# CUL7 – Cullin 7, Bos taurus [E1BK00]

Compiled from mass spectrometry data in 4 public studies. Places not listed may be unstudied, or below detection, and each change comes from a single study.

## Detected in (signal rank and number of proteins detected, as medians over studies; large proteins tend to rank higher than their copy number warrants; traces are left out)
- testis — no. 1900 of 4400 (1 study)
- granulosa cells — no. 2300 of 4100 (1 study)
- anterior pituitary — no. 2300 of 3800 (1 study)
- kidney — no. 3300 of 5200 (1 study)